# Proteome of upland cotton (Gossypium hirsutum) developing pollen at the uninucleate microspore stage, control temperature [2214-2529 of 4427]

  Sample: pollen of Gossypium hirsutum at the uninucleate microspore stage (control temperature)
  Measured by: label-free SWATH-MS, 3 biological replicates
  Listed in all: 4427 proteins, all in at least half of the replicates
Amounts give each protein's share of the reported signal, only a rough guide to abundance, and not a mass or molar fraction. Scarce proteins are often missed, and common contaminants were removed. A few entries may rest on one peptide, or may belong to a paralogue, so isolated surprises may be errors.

| Rank | Gene or accession | Description | Amount (ppm) |
| --- | --- | --- | --- |
| 2214 | LOC107901615 | PX domain-containing protein EREL1 isoform X2 | 36 |
| 2215 | LOC107909900 | Protein C2-DOMAIN ABA-RELATED 9 isoform X1 | 36 |
| 2216 | LOC107940259 | ATPase family AAA domain-containing protein 3-B | 36 |
| 2217 | LOC107922227 | Aminoacylase-1 | 36 |
| 2218 | A0A1U8L0L3 |  | 36 |
| 2219 | LOC107888744 | Tubulin beta chain | 36 |
| 2220 | LOC107933002 | cyclin-dependent kinase | 36 |
| 2221 | LOC107958148 | Cysteine proteinase RD21A | 36 |
| 2222 | LOC107936763 | Cell division cycle 5-like protein | 36 |
| 2223 | LOC107914429 | Ras-related protein RABC1-like | 36 |
| 2224 | LOC107904999 | Prolyl-tRNA synthetase associated domain-containing protein 1 | 36 |
| 2225 | LOC107912379 | Alpha-mannosidase | 36 |
| 2226 | LOC107937081 | DnaJ protein ERDJ3A | 36 |
| 2227 | A0A1U8N168 |  | 36 |
| 2228 | LOC107905747 | UPF0047 protein YjbQ | 36 |
| 2229 | LOC107893400 | ATP-dependent zinc metalloprotease FTSH 4, mitochondrial | 36 |
| 2230 | Q6S9W9 | aminobutyraldehyde dehydrogenase | 36 |
| 2231 | LOC107895022 | Tubulin-folding cofactor B | 36 |
| 2232 | LOC107921070 | Ribosome-recycling factor, chloroplastic | 36 |
| 2233 | LOC107938878 | serine--tRNA ligase | 36 |
| 2234 | LOC107957509 | Uncharacterized oxidoreductase At4g09670 | 36 |
| 2235 | LOC107953160 | Nuclear speckle splicing regulatory protein 1 | 36 |
| 2236 | A0A1U8N461 |  | 36 |
| 2237 | LOC107937272 | Chloroplastic import inner membrane translocase subunit HP30-2 | 36 |
| 2238 | LOC107910233 | Uncharacterized protein LOC107910233 isoform X1 | 36 |
| 2239 | LOC107918070 | peptidylprolyl isomerase | 36 |
| 2240 | LOC107932304 | Coiled-coil domain-containing protein 124 | 36 |
| 2241 | LOC107892129 | Altered inheritance of mitochondria protein 32-like | 36 |
| 2242 | LOC107951002 | Acyl-[acyl-carrier-protein] desaturase | 36 |
| 2243 | LOC107892133 | glucuronokinase | 36 |
| 2244 | LOC107932143 | Heterogeneous nuclear ribonucleoprotein 1 | 36 |
| 2245 | LOC107935849 | Aspartokinase | 36 |
| 2246 | LOC107959626 | Vacuolar protein sorting-associated protein 20 homolog 1 | 36 |
| 2247 | LOC107906638 | Large ribosomal subunit protein bL9c | 36 |
| 2248 | LOC107929148 | Protein RNA-directed DNA methylation 3-like | 36 |
| 2249 | LOC107889072 | Asparagine synthetase [glutamine-hydrolyzing] | 36 |
| 2250 | LOC107953877 | NADH dehydrogenase [ubiquinone] iron-sulfur protein 7, mitochondrial | 36 |
| 2251 | LOC107901344 | Triphosphate tunnel metalloenzyme 3 | 35 |
| 2252 | LOC107959505 | Flavonol synthase/flavanone 3-hydroxylase isoform X1 | 35 |
| 2253 | A0A1U8HUF8 |  | 35 |
| 2254 | LOC107935941 | Alpha-1,4 glucan phosphorylase | 35 |
| 2255 | A0A1U8HU50 |  | 35 |
| 2256 | LOC107930391 | Nuclear mitotic apparatus protein 1 isoform X1 | 35 |
| 2257 | LOC107943057 | Polynucleotide 3'-phosphatase ZDP | 35 |
| 2258 | LOC107950509 | Chaperone protein dnaJ GFA2, mitochondrial | 35 |
| 2259 | LOC107957518 | Calcineurin subunit B isoform X2 | 35 |
| 2260 | LOC107898885 | Transcription elongation factor SPT4 homolog | 35 |
| 2261 | LOC107957852 | Phosphoglycerate mutase-like protein 1 | 35 |
| 2262 | LOC107914232 | WD repeat-containing protein 82-like | 35 |
| 2263 | LOC107920630 | Carboxypeptidase | 35 |
| 2264 | LOC107912360 | Pectinesterase | 35 |
| 2265 | LOC107949505 | 2-C-methyl-D-erythritol 2,4-cyclodiphosphate synthase | 35 |
| 2266 | A0A1U8IWW2 |  | 35 |
| 2267 | LOC107903351 | Glutamyl-tRNA(Gln) amidotransferase subunit A, chloroplastic/mitochondrial | 35 |
| 2268 | LOC107899722 | Mitochondrial import receptor subunit TOM20 | 35 |
| 2269 | LOC107960300 | Polyadenylate-binding protein-interacting protein 3 isoform X1 | 35 |
| 2270 | LOC107899705 | Protoporphyrinogen oxidase | 35 |
| 2271 | LOC107889333 | G-rich sequence factor 1 isoform X2 | 35 |
| 2272 | LOC107904104 | 60S ribosomal protein L35-like | 35 |
| 2273 | LOC107962309 | Elongation factor 2 | 35 |
| 2274 | LOC107920641 | Cell division protein FtsZ homolog 1, chloroplastic | 35 |
| 2275 | LOC107954366 | ATP-dependent Clp protease proteolytic subunit | 35 |
| 2276 | LOC107921228 | Beta-glucosidase BoGH3B | 35 |
| 2277 | LOC107916439 | Uncharacterized protein isoform X2 | 35 |
| 2278 | LOC107950404 | Cinnamoyl-CoA reductase 1 | 35 |
| 2279 | LOC107957991 | ADP-ribosylation factor GTPase-activating protein AGD7 | 35 |
| 2280 | LOC107924516 | Outer envelope pore protein 37, chloroplastic | 35 |
| 2281 | LOC107914005 | Prefoldin subunit 6 | 35 |
| 2282 | LOC107953786 | glucan endo-1,3-beta-D-glucosidase | 34 |
| 2283 | LOC107939441 | Pyruvate dehydrogenase E1 component subunit beta | 34 |
| 2284 | LOC107961265 | Ribonuclease P protein subunit p25-like protein isoform X1 | 34 |
| 2285 | LOC107935429 | beta-galactosidase | 34 |
| 2286 | LOC107957472 | adenylate kinase | 34 |
| 2287 | A0A1U8LPB7 |  | 34 |
| 2288 | A0A1U8N4W6 |  | 34 |
| 2289 | A0A1U8JZH3 |  | 34 |
| 2290 | LOC107907527 | 3-methyl-2-oxobutanoate dehydrogenase (2-methylpropanoyl-transferring) | 34 |
| 2291 | LOC107962818 | Desumoylating isopeptidase 1 | 34 |
| 2292 | LOC107931280 | beta-fructofuranosidase | 34 |
| 2293 | LOC107922298 | Syntaxin-51 | 34 |
| 2294 | LOC107954720 | glucan endo-1,3-beta-D-glucosidase | 34 |
| 2295 | LOC107914720 | Phosphoglucan, water dikinase, chloroplastic | 34 |
| 2296 | LOC107924739 | Uncharacterized protein LOC107924664 | 34 |
| 2297 | LOC107914238 | Isocitrate dehydrogenase [NADP] | 34 |
| 2298 | LOC107948717 | UBP1-associated protein 2C | 34 |
| 2299 | LOC107926357 | Ribulose-phosphate 3-epimerase | 34 |
| 2300 | LOC107906595 | Neutral ceramidase | 34 |
| 2301 | LOC107939476 | Nudix hydrolase 20, chloroplastic isoform X2 | 34 |
| 2302 | LOC107945296 | UDP-N-acetylglucosamine diphosphorylase 2 | 34 |
| 2303 | LOC107905356 | Histone deacetylase HDT3 isoform X4 | 34 |
| 2304 | LOC107945027 | diaminopimelate decarboxylase | 34 |
| 2305 | LOC107953422 | Transmembrane 9 superfamily member | 34 |
| 2306 | LOC107950438 | Polyadenylate-binding protein 2-like | 34 |
| 2307 | LOC107959162 | Neutral ceramidase | 34 |
| 2308 | LOC107917789 | Eukaryotic translation initiation factor 4B2 | 34 |
| 2309 | A0A1U8NKP2 |  | 34 |
| 2310 | LOC107933299 | UMP-CMP kinase | 34 |
| 2311 | LOC107942778 | NADH dehydrogenase [ubiquinone] 1 beta subcomplex subunit 7 | 34 |
| 2312 | LOC107959879 | 2-oxoglutarate dehydrogenase, mitochondrial | 34 |
| 2313 | LOC107907534 | Uncharacterized protein isoform X1 | 33 |
| 2314 | LOC107941344 | Ras GTPase-activating protein-binding protein 2-like | 33 |
| 2315 | LOC107946216 | Uncharacterized protein isoform X1 | 33 |
| 2316 | LOC107963730 | Acetyl-CoA acetyltransferase, cytosolic 1 isoform X1 | 33 |
| 2317 | B5LXY0 | Trans-cinnamate 4-monooxygenase | 33 |
| 2318 | LOC107943908 | 60S ribosomal protein L13a-4 | 33 |
| 2319 | A0A1U8PS10 |  | 33 |
| 2320 | LOC107901140 | asparagine--tRNA ligase | 33 |
| 2321 | LOC107908776 | glucan endo-1,3-beta-D-glucosidase | 33 |
| 2322 | LOC107953552 | Protein-L-isoaspartate O-methyltransferase | 33 |
| 2323 | LOC107951042 | Conserved oligomeric Golgi complex subunit 4 | 33 |
| 2324 | LOC107913663 | glutathione transferase | 33 |
| 2325 | LOC107924599 | Dolichyl-diphosphooligosaccharide--protein glycosyltransferase subunit 2 | 33 |
| 2326 | LOC107934395 | glucan endo-1,3-beta-D-glucosidase | 33 |
| 2327 | LOC107929254 | Protein AGENET DOMAIN (AGD)-CONTAINING P1 | 33 |
| 2328 | LOC107936145 | Pre-mRNA-processing factor 19 | 33 |
| 2329 | LOC107951345 | Biotin carboxylase | 33 |
| 2330 | LOC107894834 | Probable aldo-keto reductase 1 | 33 |
| 2331 | A0A1U8KVP1 |  | 33 |
| 2332 | LOC107948140 | Protein HLB1 isoform X1 | 33 |
| 2333 | A0A1U8LLF0 |  | 33 |
| 2334 | A0A1U8LJH0 |  | 33 |
| 2335 | LOC107894021 | Pyruvate kinase | 33 |
| 2336 | LOC107914974 | Probable peroxygenase 3 | 33 |
| 2337 | A0A1U8I4C1 |  | 33 |
| 2338 | LOC107906470 | ADP,ATP carrier protein | 33 |
| 2339 | LOC107919848 | KH domain-containing protein HEN4 isoform X1 | 32 |
| 2340 | LOC107951588 | Craniofacial development protein 1 | 32 |
| 2341 | LOC107945978 | DNA damage-repair/toleration protein DRT102 | 32 |
| 2342 | A0A1U8PL79 |  | 32 |
| 2343 | LOC107927630 | Glutathione S-transferase | 32 |
| 2344 | LOC107937910 | Selenoprotein H | 32 |
| 2345 | A0A1U8M0S1 |  | 32 |
| 2346 | LOC107927996 | Translocon-associated protein subunit alpha | 32 |
| 2347 | LOC107894667 | Acyltransferase-like protein At1g54570, chloroplastic | 32 |
| 2348 | LOC107945455 | ABC transporter D family member 1 | 32 |
| 2349 | LOC107938251 | 2-alkenal reductase (NADP(+)-dependent) isoform X2 | 32 |
| 2350 | LOC107953680 | Translation initiation factor IF-3 | 32 |
| 2351 | LOC107958222 | Ferredoxin--NADP reductase, chloroplastic | 32 |
| 2352 | LOC107897388 | Protein FLX-like 3 | 32 |
| 2353 | LOC107938838 | TBCC domain-containing protein 1 | 32 |
| 2354 | LOC107939206 | Uncharacterized protein isoform X2 | 32 |
| 2355 | LOC107943321 | Universal stress protein Sll1388 | 32 |
| 2356 | LOC107935162 | Dihydrolipoamide acetyltransferase component of pyruvate dehydrogenase complex | 32 |
| 2357 | LOC107903837 | Peptide-N4-(N-acetyl-beta- glucosaminyl)asparagine amidase A | 32 |
| 2358 | LOC107905335 | GDSL esterase/lipase At5g03820 | 32 |
| 2359 | LOC107949682 | peptide-methionine (S)-S-oxide reductase | 32 |
| 2360 | LOC107923812 | Myosin-11 isoform X1 | 32 |
| 2361 | LOC107891375 | protein-tyrosine-phosphatase | 32 |
| 2362 | LOC107908581 | serine--tRNA ligase | 32 |
| 2363 | ADF4 | Actin depolymerizing factor 4 | 32 |
| 2364 | LOC107920125 | Ribosome-inactivating protein | 32 |
| 2365 | LOC107912931 | Glutathione S-transferase | 32 |
| 2366 | LOC107896228 | Aminoacyl tRNA synthase complex-interacting multifunctional protein 1 | 32 |
| 2367 | LOC107900728 | Protein LIM1 | 32 |
| 2368 | A0A1U8N331 |  | 32 |
| 2369 | LOC107920102 | adenylate kinase | 32 |
| 2370 | A0A1U8JEX8 |  | 32 |
| 2371 | LOC107893651 | CCR4-NOT transcription complex subunit 3 isoform X5 | 31 |
| 2372 | LOC107909217 | NHP2-like protein 1 | 31 |
| 2373 | LOC107924326 | peptidylprolyl isomerase | 31 |
| 2374 | LOC107955391 | Chloroplast envelope quinone oxidoreductase homolog | 31 |
| 2375 | LOC107916295 | 5-formyltetrahydrofolate cyclo-ligase | 31 |
| 2376 | LOC107949722 | Desiccation-related protein PCC13-62 | 31 |
| 2377 | LOC107901684 | Plasma membrane ATPase | 31 |
| 2378 | LOC107930885 | Beta-glucosidase 12 | 31 |
| 2379 | A0A1U8HQS3 |  | 31 |
| 2380 | LOC107903784 | ATP-dependent Clp protease adapter protein CLPS1, chloroplastic | 31 |
| 2381 | LOC107888422 | Transmembrane 9 superfamily member | 31 |
| 2382 | PPI | Peptidyl-prolyl cis-trans isomerase | 31 |
| 2383 | LOC107924276 | aminobutyraldehyde dehydrogenase | 31 |
| 2384 | LOC107928675 | 14 kDa zinc-binding protein | 31 |
| 2385 | LOC107891966 | Uncharacterized GPI-anchored protein At3g06035 | 31 |
| 2386 | LOC107920452 | Probable 6-phosphogluconolactonase | 31 |
| 2387 | LOC107892035 | 40S ribosomal protein S7 | 31 |
| 2388 | LOC107910072 | Phosphoribosylglycinamide formyltransferase, chloroplastic | 31 |
| 2389 | LOC107957409 | Splicing factor U2af large subunit | 31 |
| 2390 | LOC107908992 | AP complex subunit sigma | 31 |
| 2391 | A0A1U8JC11 |  | 31 |
| 2392 | A0A1U8NXH2 |  | 31 |
| 2393 | LOC107940210 | Probable aspartyl aminopeptidase | 31 |
| 2394 | LOC107916254 | Flap endonuclease 1 | 31 |
| 2395 | LOC107914359 | Protein CURVATURE THYLAKOID 1D, chloroplastic | 31 |
| 2396 | LOC107959239 | Lysosomal beta glucosidase | 31 |
| 2397 | LOC107930316 | WEB family protein At1g12150 | 31 |
| 2398 | FLA13 | Fasciclin-like arabinogalactan protein 13 | 31 |
| 2399 | LOC107924418 | Nucleolar protein 56 | 31 |
| 2400 | LOC107888996 | Protein GID8 homolog isoform X1 | 31 |
| 2401 | LOC107942356 | Protein SGT1 homolog | 31 |
| 2402 | LOC107910595 | Pectinesterase | 31 |
| 2403 | A0A1U8I3I4 |  | 31 |
| 2404 | LOC107953544 | Mannose-1-phosphate guanyltransferase alpha | 31 |
| 2405 | LOC107930299 | Tropinone reductase-like 3 | 30 |
| 2406 | LOC107958677 | Nuclear pore complex protein NUP43 | 30 |
| 2407 | ACS2 | Long-chain-fatty-acid--CoA ligase | 30 |
| 2408 | LOC107933623 | Snakin-2 isoform X1 | 30 |
| 2409 | LOC107908962 | Ubiquinol oxidase | 30 |
| 2410 | LOC107898976 | Uncharacterized protein At4g28440 | 30 |
| 2411 | atp8 | H(+)-transporting two-sector ATPase | 30 |
| 2412 | LOC107887405 | Proteasome assembly chaperone 1 | 30 |
| 2413 | LOC107894809 | Probable aldo-keto reductase 1 | 30 |
| 2414 | LOC107951581 | Mediator of RNA polymerase II transcription subunit 22b | 30 |
| 2415 | LOC107916832 | PSME3-interacting protein | 30 |
| 2416 | LOC107923925 | Pentatricopeptide repeat-containing protein At3g49240, mitochondrial | 30 |
| 2417 | LOC107915691 | cAMP-regulated phosphoprotein 21 isoform X1 | 30 |
| 2418 | A0A1U8JHP4 |  | 30 |
| 2419 | LOC107920064 | BZIP transcription factor 29 | 30 |
| 2420 | LOC107886857 | Thioredoxin H2 | 30 |
| 2421 | LOC107945603 | Vesicle-associated protein 1-3 | 30 |
| 2422 | LOC107959302 | Phenylacetaldehyde reductase | 30 |
| 2423 | A0A1U8LUK3 |  | 30 |
| 2424 | LOC107925893 | L-galactono-1,4-lactone dehydrogenase, mitochondrial | 30 |
| 2425 | LOC107894122 | Diacylglycerol kinase | 30 |
| 2426 | LOC107938344 | TIP41-like protein | 30 |
| 2427 | LOC121203139 | Uncharacterized protein isoform X1 | 30 |
| 2428 | LOC107926334 | 40S ribosomal protein S8 | 30 |
| 2429 | LOC107924906 | NAD(P)H dehydrogenase (quinone) | 30 |
| 2430 | LOC107891143 | Cell division cycle protein 48 homolog | 30 |
| 2431 | LOC107914587 | T-complex protein 1 subunit alpha | 30 |
| 2432 | LOC107954750 | indole-3-glycerol-phosphate synthase | 30 |
| 2433 | LOC107919627 | Binding partner of ACD11 1 | 30 |
| 2434 | LOC107931375 | Nucleoside diphosphate kinase | 30 |
| 2435 | CHS2 | Chalcone synthase | 30 |
| 2436 | LOC107886038 | Mitochondrial import inner membrane translocase subunit | 30 |
| 2437 | LOC107925245 | Ras-related protein RABA1f | 30 |
| 2438 | LOC107933969 | Ribosomal protein | 30 |
| 2439 | LOC107905293 | DnaJ protein P58IPK homolog | 30 |
| 2440 | LOC107954479 | pyridoxal 5'-phosphate synthase | 30 |
| 2441 | LOC107945657 | acetyl-CoA carboxytransferase | 30 |
| 2442 | LOC107935595 | Peptidase S9 prolyl oligopeptidase catalytic domain-containing protein | 30 |
| 2443 | LOC107897327 | Exocyst complex component SEC6 | 30 |
| 2444 | Rac3 | ROP4 | 30 |
| 2445 | C4PBL7 | beta-fructofuranosidase | 29 |
| 2446 | A0A1U8KQP8 |  | 29 |
| 2447 | LOC107898633 | Urease | 29 |
| 2448 | LOC107913599 | T-complex protein 1 subunit eta | 29 |
| 2449 | A0A1U8KYM4 |  | 29 |
| 2450 | LOC107950606 | Transmembrane protein | 29 |
| 2451 | A0A1U8KLB2 |  | 29 |
| 2452 | LOC107898537 | Isocitrate dehydrogenase [NAD] regulatory subunit 1, mitochondrial | 29 |
| 2453 | LOC107924383 | UBA domain-containing protein | 29 |
| 2454 | LOC107922797 | 60S ribosomal protein L6 | 29 |
| 2455 | LOC107937814 | Benzyl alcohol O-benzoyltransferase | 29 |
| 2456 | LOC107947320 | DnaJ homolog subfamily C member 17 | 29 |
| 2457 | LOC107906099 | Beta-galactosidase | 29 |
| 2458 | LOC107901978 | DNA repair RAD52-like protein 2, chloroplastic | 29 |
| 2459 | LOC107934354 | 50S ribosomal subunit assembly factor BipA | 29 |
| 2460 | LOC107920377 | 14-3-3-like protein | 29 |
| 2461 | LOC107923683 | Exopolygalacturonase | 29 |
| 2462 | A0A1U8N4K6 |  | 29 |
| 2463 | LOC107913086 | Gamma carbonic anhydrase 1, mitochondrial | 29 |
| 2464 | LOC107933996 | Transmembrane 9 superfamily member | 29 |
| 2465 | LOC107943099 | Nudix hydrolase 26, chloroplastic isoform X1 | 29 |
| 2466 | LOC107911278 | Pectinesterase inhibitor domain-containing protein | 29 |
| 2467 | LOC107899500 | Glycosyltransferase | 29 |
| 2468 | LOC107935105 | Uncharacterized protein isoform X2 | 28 |
| 2469 | LOC107933309 | WD-40 repeat-containing protein MSI1 | 28 |
| 2470 | LOC107941550 | Coiled-coil-helix-coiled-coil-helix domain-containing protein 10, mitochondrial | 28 |
| 2471 | FLA2 | Fasciclin-like arabinogalactan protein 2 | 28 |
| 2472 | LOC107922481 | Stomatin-like protein 2, mitochondrial | 28 |
| 2473 | LOC107947110 | Protein SEH1 | 28 |
| 2474 | LOC107918277 | UPF0678 fatty acid-binding protein-like protein At1g79260 | 28 |
| 2475 | LOC107928354 | LOW QUALITY PROTEIN: alcohol dehydrogenase-like 6 | 28 |
| 2476 | LOC107922162 | Aspartic proteinase-like | 28 |
| 2477 | LOC107955635 | Glycosyltransferase | 28 |
| 2478 | A0A1U8KRE8 |  | 28 |
| 2479 | LOC107920294 | 26S proteasome non-ATPase regulatory subunit 11 homolog | 28 |
| 2480 | LOC107931704 | Multiple organellar RNA editing factor 1, mitochondrial | 28 |
| 2481 | LOC107889251 | Isovaleryl-CoA dehydrogenase, mitochondrial | 28 |
| 2482 | LOC107957078 | Glutamine synthetase | 28 |
| 2483 | A0A1U8N2C7 |  | 28 |
| 2484 | LOC107957957 | Dihydroflavonol 4-reductase | 28 |
| 2485 | LOC107945977 | Zeta-carotene desaturase | 28 |
| 2486 | LOC107903771 | 2-isopropylmalate synthase | 28 |
| 2487 | LOC107930109 | Cyclin-dependent kinase C-2 | 28 |
| 2488 | LOC107915027 | Mitochondrial import inner membrane translocase subunit Tim21 | 28 |
| 2489 | LOC107905236 | Transcription factor VIP1 | 28 |
| 2490 | LOC107925151 | YTH domain-containing family protein | 28 |
| 2491 | LOC107947063 | monodehydroascorbate reductase (NADH) | 28 |
| 2492 | LOC107893375 | Sucrose synthase | 28 |
| 2493 | LOC107958732 | Vacuolar protein sorting-associated protein 32 homolog 2-like | 28 |
| 2494 | A0A1U8N722 |  | 28 |
| 2495 | LOC107891224 | Eukaryotic translation initiation factor 3 subunit C | 28 |
| 2496 | clpP | ATP-dependent Clp protease proteolytic subunit | 28 |
| 2497 | LOC107953834 | Aspartate aminotransferase | 28 |
| 2498 | LOC107945171 | ATP-dependent Clp protease proteolytic subunit | 28 |
| 2499 | I1T4R1 | Sucrose synthase | 28 |
| 2500 | LOC107942461 | Uncharacterized protein At2g34160-like | 28 |
| 2501 | LOC107909194 | Uncharacterized protein At2g34160 | 28 |
| 2502 | A0A1U8P115 |  | 28 |
| 2503 | TUA12 | Tubulin alpha chain | 28 |
| 2504 | A0A1U8IYL7 |  | 28 |
| 2505 | A0A1U8I3J9 |  | 28 |
| 2506 | LOC107910718 | BZIP transcription factor 29 | 28 |
| 2507 | LOC107933571 | Syntaxin-22 | 28 |
| 2508 | LOC107959489 | Clathrin interactor EPSIN 1 | 28 |
| 2509 | LOC107921291 | 66 kDa stress protein | 28 |
| 2510 | LOC107901137 | 60S ribosomal protein L28-2-like | 28 |
| 2511 | LOC107928784 | V-type proton ATPase subunit a | 28 |
| 2512 | LOC107917632 | Polcalcin Ole e 3-like | 28 |
| 2513 | LOC107893309 | Phosphotransferase | 28 |
| 2514 | COMT1 | Caffeic acid O-methyltransferase 1 | 28 |
| 2515 | LOC107901654 | Protein RRC1-like isoform X1 | 28 |
| 2516 | LOC107931126 | Peroxisome biogenesis protein 5 isoform X4 | 28 |
| 2517 | A0A1U8NRE0 |  | 28 |
| 2518 | A0A1U8L7J3 |  | 28 |
| 2519 | LOC107953429 | Coatomer subunit gamma | 27 |
| 2520 | LOC107897416 | Oligouridylate-binding protein 1B isoform X1 | 27 |
| 2521 | LOC107908741 | Splicing factor 3A subunit 2 | 27 |
| 2522 | LOC107906437 | Protein RAE1 | 27 |
| 2523 | LOC107889729 | Protein MODIFIER OF SNC1 11 | 27 |
| 2524 | LOC107896233 | Ras-related protein RABD2a-like | 27 |
| 2525 | pldd | Phospholipase D | 27 |
| 2526 | LOC107917827 | Heterogeneous nuclear ribonucleoprotein 1 isoform X1 | 27 |
| 2527 | LOC107933485 | Luc7-like protein 3 isoform X1 | 27 |
| 2528 | LOC107904614 | tripeptidyl-peptidase II | 27 |
| 2529 | LOC107925146 | Guanylate-binding protein 3 | 27 |